# Mus musculus SLAIN motif-containing protein 1 (Slain1)

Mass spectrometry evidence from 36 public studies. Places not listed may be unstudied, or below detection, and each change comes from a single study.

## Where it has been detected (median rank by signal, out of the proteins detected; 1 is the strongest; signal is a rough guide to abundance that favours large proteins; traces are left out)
- late 2-cell embryo	#1500 of 5200 (2 studies)
- MII oocytes	#1600 of 5200 (2 studies, 1500 to 1700)
- activated splenocytes	#1700 of 5000 (1 study)
- late 1-cell embryo	#1700 of 5200 (2 studies, 1600 to 1800)
- inhibitory forebrain neurons	#2100 of 3800 (1 study)
- CD4+ T cells	#3000 of 6000 (2 studies, 2600 to 3300)
- spinal cord neural stem cells	#2900 of 5400 (1 study)
- naive CD4+ T cells	#2600 of 4200 (2 studies, 2300 to 2900)
- B cells	#3500 of 7500 (1 study)
- induced regulatory T cells	#2600 of 3800 (1 study)
- embryonic stem cells	#3000 of 5000 (5 studies, 540 to 3500)
- T cells	#3900 of 7400 (1 study)
- spinal cord stem cell cultures	#4000 of 7700 (1 study)
- astrocytes	#3700 of 6100 (1 study)
- BV-2 cells	#4500 of 8100 (1 study)
- striatum	#4400 of 7700 (2 studies, 3400 to 5500)
- Th2 cells	#4300 of 7200 (2 studies)
- hypothalamus	#4200 of 6000 (1 study)
- cytotoxic T cells	#4400 of 6600 (1 study)
- spinal cord	#4500 of 6900 (1 study)
- CD8+ T cells	#5000 of 7900 (1 study)
- lymph node T cells	#4700 of 7000 (1 study)
- testis	#4800 of 7200 (1 study)
- primary neurons	#5700 of 9200 (1 study)
- brain	#6100 of 9700 (2 studies, 5500 to 6700)

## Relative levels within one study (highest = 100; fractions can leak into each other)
- late 2-cell embryo 100, MII oocytes 89, late 1-cell embryo 85, 4-cell embryo 75, down to blastocyst 19

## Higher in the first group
- primary CD4+ T cells from mice transduced with an empty vector; CD3/CD28 activation for 48 h vs non-stimulated, empty vector: 2x (n=4)

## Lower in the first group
- mouse oocytes and preimplantation embryos; 8-cell embryo vs 4-cell embryo: 1.8x (n=3)
- primary B cells from mouse lymph nodes; activated vs naive: quantified only in Naive (n=3)
- CD19+ B cells sorted from lymph nodes of adult C57BL/6 mice; LPS and IL-4 (24 h) vs naive: 5.3x (n=3)
- splenic CD23+ B cells from mice, purified and stimulated in vitro; TLR9 ligand added vs none, in wild-type B cells stimulated with anti-IgM and anti-CD40: 1.4x (n=4)
- splenic CD23+ B cells from mice, purified and stimulated in vitro; TLR9 ligand added vs none, in Rock1 knockout B cells stimulated with anti-IgM and anti-CD40: 1.3x (n=4)
- primary cortical neurons cultured from E16.5 C57BL/6 mouse embryos; NMDA-induced chemical LTD vs untreated: 1.4x (n=4)

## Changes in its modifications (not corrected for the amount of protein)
- S200 phosphorylation (Q68FF7): mouse embryonic stem cells grown in SILAC medium; etoposide (0.5 µM, 4 h) vs untreated: 2.2x lower (n=2)